# Trypanosoma cruzi C4B63_78g20 – Putative nucleolar RNA-binding protein

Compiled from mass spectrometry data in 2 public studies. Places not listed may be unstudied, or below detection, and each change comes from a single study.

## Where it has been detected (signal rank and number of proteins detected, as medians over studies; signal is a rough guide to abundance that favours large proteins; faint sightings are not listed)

trypomastigotes — rank 770 of 2300 (1 study)
cultured cells (Trypanosoma cruzi with Rattus norvegicus) — rank 990 of 3100 (1 study)
cultured cells — rank 1200 of 3200 (1 study)